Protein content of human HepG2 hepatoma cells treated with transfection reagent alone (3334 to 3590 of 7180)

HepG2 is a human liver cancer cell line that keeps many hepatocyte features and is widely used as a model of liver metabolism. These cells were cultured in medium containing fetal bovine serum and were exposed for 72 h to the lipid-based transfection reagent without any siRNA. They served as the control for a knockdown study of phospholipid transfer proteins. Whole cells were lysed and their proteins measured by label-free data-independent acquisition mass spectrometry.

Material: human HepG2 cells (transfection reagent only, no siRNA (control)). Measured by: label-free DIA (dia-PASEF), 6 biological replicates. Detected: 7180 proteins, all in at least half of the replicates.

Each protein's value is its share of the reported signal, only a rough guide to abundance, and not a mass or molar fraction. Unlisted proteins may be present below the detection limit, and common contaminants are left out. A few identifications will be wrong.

| rank | gene | amount (ppm) |
| --- | --- | --- |
| 3334 | MAN2B1 | 40 |
| 3335 | NSMCE4A | 40 |
| 3336 | LLGL2 | 40 |
| 3337 | CRIP2 | 40 |
| 3338 | SPAG7 | 40 |
| 3339 | MTG1 | 40 |
| 3340 | MAX | 40 |
| 3341 | PARD6B | 40 |
| 3342 | DSC2 | 40 |
| 3343 | KYNU | 40 |
| 3344 | CHD8 | 40 |
| 3345 | PLGRKT | 40 |
| 3346 | MRM3 | 40 |
| 3347 | EPS8 | 40 |
| 3348 | INTS7 | 40 |
| 3349 | RANBP9 | 40 |
| 3350 | RUFY1 | 40 |
| 3351 | RPUSD4 | 40 |
| 3352 | TBCD | 40 |
| 3353 | KIAA1143 | 40 |
| 3354 | SLC19A1 | 40 |
| 3355 | MEPCE | 40 |
| 3356 | DNASE2 | 40 |
| 3357 | FLVCR1 | 40 |
| 3358 | ERBB2 | 40 |
| 3359 | ENTPD5 | 40 |
| 3360 | SLC12A4 | 40 |
| 3361 | UBXN7 | 40 |
| 3362 | NRM | 40 |
| 3363 | HARS2 | 40 |
| 3364 | CHKA | 40 |
| 3365 | TMEM177 | 40 |
| 3366 | SMIM26 | 40 |
| 3367 | VMA21 | 40 |
| 3368 | EEF2K | 40 |
| 3369 | MRPL55 | 40 |
| 3370 | EPHA2 | 39 |
| 3371 | EZH2 | 39 |
| 3372 | P3H3 | 39 |
| 3373 | ARPP19 | 39 |
| 3374 | DDX19B | 39 |
| 3375 | WDHD1 | 39 |
| 3376 | TIMP3 | 39 |
| 3377 | OPLAH | 39 |
| 3378 | CEACAM1 | 39 |
| 3379 | RBBP5 | 39 |
| 3380 | PURA | 39 |
| 3381 | RABEPK | 39 |
| 3382 | UBAC2 | 39 |
| 3383 | GCA | 39 |
| 3384 | MAPK13 | 39 |
| 3385 | NUDT4 | 39 |
| 3386 | TRAPPC4 | 39 |
| 3387 | ANXA2 | 39 |
| 3388 | ATAD3B | 39 |
| 3389 | VPS13C | 39 |
| 3390 | PKP4 | 39 |
| 3391 | ZC3H4 | 39 |
| 3392 | QRSL1 | 39 |
| 3393 | PROS1 | 39 |
| 3394 | LRIF1 | 39 |
| 3395 | CLASP1 | 39 |
| 3396 | NHLRC2 | 39 |
| 3397 | NDRG1 | 39 |
| 3398 | ERG28 | 39 |
| 3399 | NSUN5 | 39 |
| 3400 | Q6ZSR9 | 39 |
| 3401 | MMS19 | 39 |
| 3402 | TRMT11 | 39 |
| 3403 | P3H4 | 39 |
| 3404 | OBSL1 | 39 |
| 3405 | PPP4R3A | 39 |
| 3406 | TMTC3 | 39 |
| 3407 | KIFC1 | 39 |
| 3408 | CADM4 | 39 |
| 3409 | DERA | 38 |
| 3410 | BHLHA15 | 38 |
| 3411 | CUL5 | 38 |
| 3412 | OGFOD1 | 38 |
| 3413 | C1GALT1C1 | 38 |
| 3414 | HINT3 | 38 |
| 3415 | SDCBP | 38 |
| 3416 | ITSN2 | 38 |
| 3417 | RARS2 | 38 |
| 3418 | RWDD1 | 38 |
| 3419 | BABAM1 | 38 |
| 3420 | CFAP45 | 38 |
| 3421 | C1orf174 | 38 |
| 3422 | TAF5 | 38 |
| 3423 | CD151 | 38 |
| 3424 | STRN | 38 |
| 3425 | STK4 | 38 |
| 3426 | NAGLU | 38 |
| 3427 | GLT8D1 | 38 |
| 3428 | MYH14 | 38 |
| 3429 | BET1 | 38 |
| 3430 | GFM2 | 38 |
| 3431 | GTF3C4 | 38 |
| 3432 | MTHFS | 38 |
| 3433 | ZNF598 | 38 |
| 3434 | UAP1L1 | 38 |
| 3435 | CD46 | 38 |
| 3436 | NECAP1 | 38 |
| 3437 | C8orf33 | 38 |
| 3438 | ZC3HAV1L | 38 |
| 3439 | TNKS1BP1 | 38 |
| 3440 | NUDT9 | 38 |
| 3441 | TARBP2 | 38 |
| 3442 | PTPMT1 | 38 |
| 3443 | RBM12B | 38 |
| 3444 | GAK | 38 |
| 3445 | CYP2W1 | 38 |
| 3446 | DST | 38 |
| 3447 | ALG11 | 38 |
| 3448 | ADPGK | 38 |
| 3449 | HACL1 | 38 |
| 3450 | ZC3H13 | 38 |
| 3451 | ACAD10 | 38 |
| 3452 | NKAP | 38 |
| 3453 | TRNT1 | 38 |
| 3454 | TXN2 | 38 |
| 3455 | RACGAP1 | 38 |
| 3456 | LSM1 | 38 |
| 3457 | PIGU | 38 |
| 3458 | LRBA | 38 |
| 3459 | CLSTN3 | 38 |
| 3460 | ORC5 | 38 |
| 3461 | ISCU | 38 |
| 3462 | MEAF6 | 38 |
| 3463 | USP24 | 37 |
| 3464 | RAB33B | 37 |
| 3465 | BAIAP2 | 37 |
| 3466 | RSRC2 | 37 |
| 3467 | KANK1 | 37 |
| 3468 | KIF13B | 37 |
| 3469 | SUZ12 | 37 |
| 3470 | ACAD11 | 37 |
| 3471 | MTM1 | 37 |
| 3472 | BUD13 | 37 |
| 3473 | APP | 37 |
| 3474 | CHMP2A | 37 |
| 3475 | OTULIN | 37 |
| 3476 | SEPTIN6 | 37 |
| 3477 | OGT | 37 |
| 3478 | TFCP2 | 37 |
| 3479 | SH3BGRL | 37 |
| 3480 | CLDN1 | 37 |
| 3481 | CTNNAL1 | 37 |
| 3482 | MMTAG2 | 37 |
| 3483 | ARMC10 | 37 |
| 3484 | GABARAPL2 | 37 |
| 3485 | MED12 | 37 |
| 3486 | TMEM181 | 37 |
| 3487 | PARL | 37 |
| 3488 | NTHL1 | 37 |
| 3489 | STX18 | 37 |
| 3490 | CTU2 | 37 |
| 3491 | RRAGA | 37 |
| 3492 | EHMT2 | 37 |
| 3493 | FERMT1 | 37 |
| 3494 | CYRIB | 37 |
| 3495 | PPP1R2 | 37 |
| 3496 | RBMS1 | 37 |
| 3497 | TBC1D23 | 37 |
| 3498 | RBMX2 | 37 |
| 3499 | SOAT1 | 37 |
| 3500 | PTCD1 | 37 |
| 3501 | IAH1 | 37 |
| 3502 | XAB2 | 37 |
| 3503 | SPTBN2 | 37 |
| 3504 | RPP38 | 37 |
| 3505 | FLYWCH2 | 37 |
| 3506 | MPC1 | 37 |
| 3507 | ITPKA | 37 |
| 3508 | HELZ | 37 |
| 3509 | PHIP | 37 |
| 3510 | PANK2 | 37 |
| 3511 | SULT1A2 | 37 |
| 3512 | PIP4K2C | 37 |
| 3513 | SREK1 | 37 |
| 3514 | PDE4DIP | 37 |
| 3515 | ARG2 | 37 |
| 3516 | ERGIC2 | 37 |
| 3517 | MT-ND2 | 37 |
| 3518 | KIAA0319L | 37 |
| 3519 | ELOVL5 | 37 |
| 3520 | MARS2 | 36 |
| 3521 | LEMD3 | 36 |
| 3522 | NDUFAF1 | 36 |
| 3523 | AGPS | 36 |
| 3524 | PLPP6 | 36 |
| 3525 | BAG3 | 36 |
| 3526 | DTNB | 36 |
| 3527 | VTI1B | 36 |
| 3528 | TIMMDC1 | 36 |
| 3529 | FANCD2 | 36 |
| 3530 | NUDCD1 | 36 |
| 3531 | KRTCAP2 | 36 |
| 3532 | CHD1 | 36 |
| 3533 | LATS1 | 36 |
| 3534 | CPE | 36 |
| 3535 | EXOC8 | 36 |
| 3536 | XPC | 36 |
| 3537 | WIZ | 36 |
| 3538 | SYNJ2 | 36 |
| 3539 | ABRAXAS2 | 36 |
| 3540 | CRYBG1 | 36 |
| 3541 | IL6ST | 36 |
| 3542 | FAM177A1 | 36 |
| 3543 | MPP7 | 36 |
| 3544 | TTYH3 | 36 |
| 3545 | PPCS | 36 |
| 3546 | STK39 | 36 |
| 3547 | HAAO | 36 |
| 3548 | EHD4 | 36 |
| 3549 | ABCB7 | 36 |
| 3550 | TRIM27 | 36 |
| 3551 | CHMP5 | 36 |
| 3552 | GM2A | 36 |
| 3553 | MCAM | 36 |
| 3554 | CBS | 36 |
| 3555 | CASP7 | 36 |
| 3556 | MRS2 | 36 |
| 3557 | STAMBP | 36 |
| 3558 | CUX1 | 36 |
| 3559 | PKLR | 36 |
| 3560 | POLR3B | 36 |
| 3561 | PPP1R10 | 36 |
| 3562 | RAB27A | 36 |
| 3563 | HSPG2 | 36 |
| 3564 | MGST3 | 36 |
| 3565 | METTL1 | 36 |
| 3566 | DDX51 | 36 |
| 3567 | UCK2 | 36 |
| 3568 | CORO7 | 35 |
| 3569 | SFSWAP | 35 |
| 3570 | NUP42 | 35 |
| 3571 | DNAAF5 | 35 |
| 3572 | DUSP11 | 35 |
| 3573 | DUSP12 | 35 |
| 3574 | TNFRSF10B | 35 |
| 3575 | LSG1 | 35 |
| 3576 | MTOR | 35 |
| 3577 | CTNNBIP1 | 35 |
| 3578 | SLC25A12 | 35 |
| 3579 | TGFBR2 | 35 |
| 3580 | ALG8 | 35 |
| 3581 | DOCK1 | 35 |
| 3582 | ARFIP2 | 35 |
| 3583 | COQ6 | 35 |
| 3584 | GTF2E1 | 35 |
| 3585 | SH3BP1 | 35 |
| 3586 | GDI1 | 35 |
| 3587 | FNTB | 35 |
| 3588 | RBM33 | 35 |
| 3589 | PI4K2A | 35 |
| 3590 | ZW10 | 35 |